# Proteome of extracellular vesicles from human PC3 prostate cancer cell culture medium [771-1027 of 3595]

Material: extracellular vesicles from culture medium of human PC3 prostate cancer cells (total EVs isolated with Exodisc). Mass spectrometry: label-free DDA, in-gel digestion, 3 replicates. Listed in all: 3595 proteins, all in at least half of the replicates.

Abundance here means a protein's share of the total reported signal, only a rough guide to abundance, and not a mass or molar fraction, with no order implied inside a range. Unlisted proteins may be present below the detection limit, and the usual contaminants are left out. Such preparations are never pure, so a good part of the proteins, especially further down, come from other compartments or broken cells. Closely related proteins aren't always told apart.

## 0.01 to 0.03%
gene	description
AAK1	AP2-associated protein kinase 1
ACADSB	Short/branched chain specific acyl-CoA dehydrogenase, mitochondrial
ACAT1	Acetyl-CoA acetyltransferase, mitochondrial
ACSF2	Medium-chain acyl-CoA ligase ACSF2, mitochondrial
ACSL3	Fatty acid CoA ligase Acsl3
ADAR	Double-stranded RNA-specific adenosine deaminase
AK2	Adenylate kinase 2, mitochondrial
AK4	Adenylate kinase 4, mitochondrial
ALDH5A1	Succinate-semialdehyde dehydrogenase, mitochondrial
AMPD2	AMP deaminase 2
ANK3	Ankyrin-3
ANKHD1	Ankyrin repeat and KH domain-containing protein 1
ARF6	ADP-ribosylation factor 6
ARL8B	ADP-ribosylation factor-like protein 8B
ARPC1B	Actin-related protein 2/3 complex subunit 1B
ATG7	Ubiquitin-like modifier-activating enzyme ATG7
ATP2B4	Plasma membrane calcium-transporting ATPase 4
ATP5F1C	ATP synthase F(1) complex subunit gamma, mitochondrial
ATP6V1B2	V-type proton ATPase subunit B, brain isoform
BAIAP2	BAR/IMD domain-containing adapter protein 2
CAPNS1	Calpain small subunit 1
CARM1	Histone-arginine methyltransferase CARM1
CCDC47	PAT complex subunit CCDC47
CD151	CD151 antigen
CD47	Leukocyte surface antigen CD47
CDC16	Cell division cycle protein 16 homolog
CFL2	Cofilin-2
CHST14	Carbohydrate sulfotransferase 14
CLASP1	CLIP-associating protein 1
CLDN3	Claudin-3
CLU	Clusterin
CNDP2	Cytosolic non-specific dipeptidase
COLGALT1	Procollagen galactosyltransferase 1
COPS2	COP9 signalosome complex subunit 2
COX4I1	Cytochrome c oxidase subunit 4 isoform 1, mitochondrial
CPA4	Carboxypeptidase A4
CPNE1	Copine-1
CPOX	Oxygen-dependent coproporphyrinogen-III oxidase, mitochondrial
CPT1A	Carnitine O-palmitoyltransferase 1, liver isoform
CRABP2	Cellular retinoic acid-binding protein 2
CSNK2A1	Casein kinase II subunit alpha
CSRP1	Cysteine and glycine-rich protein 1
CTBP1	C-terminal-binding protein 1
CTPS1	CTP synthase 1
CTR9	RNA polymerase-associated protein CTR9 homolog
CUL3	Cullin-3
CYCS	Cytochrome c
CYRIB	CYFIP-related Rac1 interactor B
DBT	Lipoamide acyltransferase component of branched-chain alpha-keto acid dehydrogenase complex, mitochondrial
DCTN1	Dynactin subunit 1
DCXR	L-xylulose reductase
DDX18	ATP-dependent RNA helicase DDX18
DDX46	Probable ATP-dependent RNA helicase DDX46
DDX6	Probable ATP-dependent RNA helicase DDX6
DHRS7B	Dehydrogenase/reductase SDR family member 7B
DHX29	ATP-dependent RNA helicase DHX29
DNAJB1	DnaJ homolog subfamily B member 1
DNAJC9	DnaJ homolog subfamily C member 9
DNPEP	Aspartyl aminopeptidase
DPP9	Dipeptidyl peptidase 9
DSTN	Destrin
DTYMK	Thymidylate kinase
DYNLL1	Dynein light chain 1, cytoplasmic
ECE1	Endothelin-converting enzyme 1
EEA1	Early endosome antigen 1
EFHD2	EF-hand domain-containing protein D2
EIF2A	Eukaryotic translation initiation factor 2A
EIF3L	Eukaryotic translation initiation factor 3 subunit L
EIF3M	Eukaryotic translation initiation factor 3 subunit M
EIF5	Eukaryotic translation initiation factor 5
EMC1	ER membrane protein complex subunit 1
EML4	Echinoderm microtubule-associated protein-like 4
ERLIN2	Erlin-2
ERP29	Endoplasmic reticulum resident protein 29
ETF1	Eukaryotic peptide chain release factor subunit 1
FADS2	Acyl-CoA 6-desaturase
FAF2	FAS-associated factor 2
FAH	Fumarylacetoacetase
FDPS	Farnesyl pyrophosphate synthase
FKBP9	Peptidyl-prolyl cis-trans isomerase FKBP9
GALE	UDP-glucose 4-epimerase
GBF1	Golgi-specific brefeldin A-resistance guanine nucleotide exchange factor 1
GDI1	Rab GDP dissociation inhibitor alpha
GFUS	GDP-L-fucose synthase
GLOD4	Glyoxalase domain-containing protein 4
GLRX3	Glutaredoxin-3
GLUD1	Glutamate dehydrogenase 1, mitochondrial
GMDS	GDP-mannose 4,6 dehydratase
GNAS	Guanine nucleotide-binding protein G(s) subunit alpha isoforms XLas
GNS	N-acetylglucosamine-6-sulfatase
GPX3	Glutathione peroxidase 3
GSPT1	Eukaryotic peptide chain release factor GTP-binding subunit ERF3A
GYG1	Glycogenin-1
HCFC1	Host cell factor 1
HEXB	Beta-hexosaminidase subunit beta
HNRNPC	Heterogeneous nuclear ribonucleoproteins C1/C2
HNRNPM	Heterogeneous nuclear ribonucleoprotein M
HSPA4L	Heat shock 70 kDa protein 4L
HSPB1	Heat shock protein beta-1
IARS2	Isoleucine--tRNA ligase, mitochondrial
IDE	Insulin-degrading enzyme
IDI1	Isopentenyl-diphosphate Delta-isomerase 1
IGF2BP3	Insulin-like growth factor 2 mRNA-binding protein 3
IGHD	Immunoglobulin heavy constant delta
IPO9	Importin-9
ITPR1	Inositol 1,4,5-trisphosphate-gated calcium channel ITPR1
ITPR3	Inositol 1,4,5-trisphosphate-gated calcium channel ITPR3
IVD	Isovaleryl-CoA dehydrogenase, mitochondrial
KARS1	Lysine--tRNA ligase
KPNA2	Importin subunit alpha-1
KPNA3	Importin subunit alpha-4
LAP3	Cytosol aminopeptidase
LCN2	Neutrophil gelatinase-associated lipocalin
LDLR	Low-density lipoprotein receptor
LGALS7	Galectin-7
LIMCH1	LIM and calponin homology domains-containing protein 1
LNPEP	Leucyl-cystinyl aminopeptidase
LSS	Lanosterol synthase
LYPLAL1	Lysophospholipase-like protein 1
MALT1	Mucosa-associated lymphoid tissue lymphoma translocation protein 1
MAN2A2	Alpha-mannosidase 2x
MANF	Mesencephalic astrocyte-derived neurotrophic factor
MAPKAPK3	MAP kinase-activated protein kinase 3
MAPRE1	Microtubule-associated protein RP/EB family member 1
MCM3	DNA replication licensing factor MCM3
MECP2	Methyl-CpG-binding protein 2
METAP2	Methionine aminopeptidase 2
MIA3	Transport and Golgi organization protein 1 homolog
MOGS	Mannosyl-oligosaccharide glucosidase
MRPL39	Large ribosomal subunit protein mL39
MRPL4	Large ribosomal subunit protein uL4m
MRPS27	Small ribosomal subunit protein mS27
MUC5B	Mucin-5B
MVP	Major vault protein
MYCBP2	E3 ubiquitin-protein ligase MYCBP2
MYO1B	Unconventional myosin-Ib
NAA15	N-alpha-acetyltransferase 15, NatA auxiliary subunit
NAA25	N-alpha-acetyltransferase 25, NatB auxiliary subunit
NAGLU	Alpha-N-acetylglucosaminidase
NCEH1	Neutral cholesterol ester hydrolase 1
NDUFS1	NADH-ubiquinone oxidoreductase 75 kDa subunit, mitochondrial
NES	Nestin
NIBAN2	Protein Niban 2
NMT1	Glycylpeptide N-tetradecanoyltransferase 1
NOMO2	BOS complex subunit NOMO2
NOP56	Nucleolar protein 56
NOP58	Nucleolar protein 58
NPC1	NPC intracellular cholesterol transporter 1
NPLOC4	Nuclear protein localization protein 4 homolog
NRP1	Neuropilin-1
NSDHL	Sterol-4-alpha-carboxylate 3-dehydrogenase, decarboxylating
NT5E	5'-nucleotidase
NUP210	Nuclear pore membrane glycoprotein 210
OAT	Ornithine aminotransferase, mitochondrial
OGA	Protein O-GlcNAcase
PACSIN2	Protein kinase C and casein kinase substrate in neurons protein 2
PAPSS1	Bifunctional 3'-phosphoadenosine 5'-phosphosulfate synthase 1
PCBP1	Poly(rC)-binding protein 1
PDIA5	Protein disulfide-isomerase A5
PDS5B	Sister chromatid cohesion protein PDS5 homolog B
PDXDC1	Pyridoxal-dependent decarboxylase domain-containing protein 1
PES1	Pescadillo homolog
PGLS	6-phosphogluconolactonase
PGRMC2	Membrane-associated progesterone receptor component 2
PMPCA	Mitochondrial-processing peptidase subunit alpha
POLDIP2	Polymerase delta-interacting protein 2
POLR1C	DNA-directed RNA polymerases I and III subunit RPAC1
PPA2	Inorganic pyrophosphatase 2, mitochondrial
PPIF	Peptidyl-prolyl cis-trans isomerase F, mitochondrial
PREP	Prolyl endopeptidase
PRKACA	cAMP-dependent protein kinase catalytic subunit alpha
PRKAG1	5'-AMP-activated protein kinase subunit gamma-1
PRKCSH	Glucosidase 2 subunit beta
PRMT5	Protein arginine N-methyltransferase 5
PRPF6	Pre-mRNA-processing factor 6
PSMC3	26S proteasome regulatory subunit 6A
PSMD12	26S proteasome non-ATPase regulatory subunit 12
PSMD14	26S proteasome non-ATPase regulatory subunit 14
PSMD4	26S proteasome non-ATPase regulatory subunit 4
PSME2	Proteasome activator complex subunit 2
PTPRF	Receptor-type tyrosine-protein phosphatase F
PUF60	Poly(U)-binding-splicing factor PUF60
RAB21	Ras-related protein Rab-21
RAB3GAP2	Rab3 GTPase-activating protein non-catalytic subunit
RAB6A	Ras-related protein Rab-6A
RAC2	Ras-related C3 botulinum toxin substrate 2
RBM4	RNA-binding protein 4
RCC2	Protein RCC2
RNH1	Ribonuclease inhibitor
ROCK1	Rho-associated protein kinase 1
RPL14	Large ribosomal subunit protein eL14
RPL17	Large ribosomal subunit protein uL22
RPL22	Large ribosomal subunit protein eL22
RPL30	Large ribosomal subunit protein eL30
RPS23	Small ribosomal subunit protein uS12
RPS5	Small ribosomal subunit protein uS7
RPS6KA3	Ribosomal protein S6 kinase alpha-3
RSU1	Ras suppressor protein 1
RTCB	RNA-splicing ligase RtcB homolog
SAE1	SUMO-activating enzyme subunit 1
SART1	U4/U6.U5 tri-snRNP-associated protein 1
SART3	Spliceosome associated factor 3, U4/U6 recycling protein
SCLY	Selenocysteine lyase
SCYL1	N-terminal kinase-like protein
SEC61A1	Protein transport protein Sec61 subunit alpha isoform 1
SERPINH1	Serpin H1
SET	Protein SET
SFXN1	Sideroflexin-1
SHBG	Sex hormone-binding globulin
SLC1A5	Neutral amino acid transporter B(0)
SLC25A11	Mitochondrial 2-oxoglutarate/malate carrier protein
SLC44A2	Choline transporter-like protein 2
SMC1A	Structural maintenance of chromosomes protein 1A
SMC4	Structural maintenance of chromosomes protein 4
SNRPF	Small nuclear ribonucleoprotein F
SOD3	Extracellular superoxide dismutase [Cu-Zn]
SORL1	Sortilin-related receptor
SRP68	Signal recognition particle subunit SRP68
SRPRB	Signal recognition particle receptor subunit beta
SRSF1	Serine/arginine-rich splicing factor 1
SSR4	Translocon-associated protein subunit delta
SSRP1	FACT complex subunit SSRP1
STAU1	Double-stranded RNA-binding protein Staufen homolog 1
SUPT16H	FACT complex subunit SPT16
SYNGR2	Synaptogyrin-2
TAGLN2	Transgelin-2
TBL3	Transducin beta-like protein 3
TENT4B	Terminal nucleotidyltransferase 4B
THEM6	Protein THEM6
TIMP1	Metalloproteinase inhibitor 1
TJP1	Tight junction protein 1
TMED4	Transmembrane emp24 domain-containing protein 4
TMX1	Thioredoxin-related transmembrane protein 1
TRIM25	E3 ubiquitin/ISG15 ligase TRIM25
TSFM	Elongation factor Ts, mitochondrial
TSG101	Tumor susceptibility gene 101 protein
TST	Thiosulfate sulfurtransferase
TTN	Titin
TWF1	Twinfilin-1
TXNL1	Thioredoxin-like protein 1
U2SURP	U2 snRNP-associated SURP motif-containing protein
UBA3	NEDD8-activating enzyme E1 catalytic subunit
UBAP2L	Ubiquitin-associated protein 2-like
UBE2N	Ubiquitin-conjugating enzyme E2 N
UBR5	E3 ubiquitin-protein ligase UBR5
UBTF	Nucleolar transcription factor 1
UQCRC1	Cytochrome b-c1 complex subunit 1, mitochondrial
UQCRFS1	Cytochrome b-c1 complex subunit Rieske, mitochondrial
USO1	General vesicular transport factor p115
VAMP7	Vesicle-associated membrane protein 7
VARS2	Valine--tRNA ligase, mitochondrial
VASP	Vasodilator-stimulated phosphoprotein
VAT1	Synaptic vesicle membrane protein VAT-1 homolog
VDAC3	Non-selective voltage-gated ion channel VDAC3
YWHAH	14-3-3 protein eta
ZNG1A	Zinc-regulated GTPase metalloprotein activator 1A
ZPR1	Zinc finger protein ZPR1